FAM213B – Prostamide/prostaglandin F synthase, Homo sapiens

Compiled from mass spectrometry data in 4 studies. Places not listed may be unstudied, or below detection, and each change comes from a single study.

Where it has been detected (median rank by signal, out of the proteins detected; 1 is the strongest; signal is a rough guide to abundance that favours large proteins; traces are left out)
- SK-BR-3 cells  #1900 of 3200 (1 study)
- dermal lymphatic endothelial cells  #2400 of 4600 (1 study)
- MDA-MB-231 cells  #4600 of 6600 (1 study)

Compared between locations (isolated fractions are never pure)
- nucleus vs cytosol, resting cells — Homo sapiens CD4+ T cells — 2.4x lower (n=3)
- membrane/organelle fraction vs cytosol, resting cells — Homo sapiens CD4+ T cells — 2x lower (n=3)